Serum free fatty acids in sepsis-induced direct ARDS versus health-screening controls (Homo sapiens)

Direct (pulmonary) ARDS arises from an infection within the lung, such as pneumonia, that injures the alveolar epithelium. Serum was sampled from ICU sepsis patients with this form of ARDS within 48 hours of admission. It was compared with serum from healthy adults seen for a health check, and free fatty acids were quantified by targeted GC-MS.

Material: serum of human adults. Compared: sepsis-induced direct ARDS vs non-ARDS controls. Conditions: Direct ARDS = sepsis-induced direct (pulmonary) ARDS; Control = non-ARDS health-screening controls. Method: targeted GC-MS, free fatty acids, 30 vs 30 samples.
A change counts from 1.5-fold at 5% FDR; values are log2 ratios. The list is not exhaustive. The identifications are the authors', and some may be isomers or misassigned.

Of 8 compounds tested, none was higher and 4 lower in “Direct ARDS” than in “Control”.

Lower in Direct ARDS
Docosahexaenoic acid [-1.2, 30/30 agree, q=6e-14]
Arachidonic acid [-1.1, 29/30 agree, q=2e-10]
Linoleic acid [-1.0, 26/30 agree, q=8e-07]
Oleic acid [-0.9, 25/30 agree, q=3e-06]

Several unsaturated fatty acids are lower in patients, with docosahexaenoic, arachidonic, linoleic and oleic acids all roughly halved. Because the controls were healthy rather than septic, the differences combine effects of sepsis, critical illness and ICU care with those of lung injury.